**tpi1.L (Triosephosphate isomerase) in Xenopus laevis**

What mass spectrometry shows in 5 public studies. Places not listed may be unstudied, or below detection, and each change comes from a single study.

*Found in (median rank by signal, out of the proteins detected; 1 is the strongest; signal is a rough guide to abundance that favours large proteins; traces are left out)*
oocytes	no. 5 of 5100 (1 study)
D11 blastomere	no. 10 of 430 (1 study)
animal cap blastomeres	no. 21 of 740 (1 study)
blastomeres	no. 16 of 100 (1 study)

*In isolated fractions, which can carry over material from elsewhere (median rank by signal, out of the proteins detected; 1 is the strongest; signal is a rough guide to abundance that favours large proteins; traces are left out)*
D11 blastomere, aspirated subcellular portion	no. 13 of 1200 (1 study)
egg extract, chromatin	no. 140 of 1200 (1 study)